== CAR 3:0;OH ==

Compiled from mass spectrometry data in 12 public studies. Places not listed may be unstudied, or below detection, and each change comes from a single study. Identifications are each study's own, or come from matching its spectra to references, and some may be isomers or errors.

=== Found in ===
- blood serum (Homo sapiens) | 2 studies
- blood serum (Rattus norvegicus) | 2 studies
- blood serum (Bos taurus) | 1 study
- urine (Homo sapiens) | 1 study
- induced pluripotent stem cells (Homo sapiens) | 1 study
- pluripotent stem cells (Homo sapiens) | 1 study
- definitive endoderm (Homo sapiens) | 1 study
- anterior foregut endoderm (Homo sapiens) | 1 study
- lung progenitor cells (Homo sapiens) | 1 study
- blood serum (Mus musculus) | 1 study
- liver (Mus musculus) | 1 study
- colon (Mus musculus) | 1 study
- spleen (Mus musculus) | 1 study
- kidney (Mus musculus) | 1 study
- blood serum (Oncorhynchus mykiss) | 1 study
- blood plasma (Rattus norvegicus) | 1 study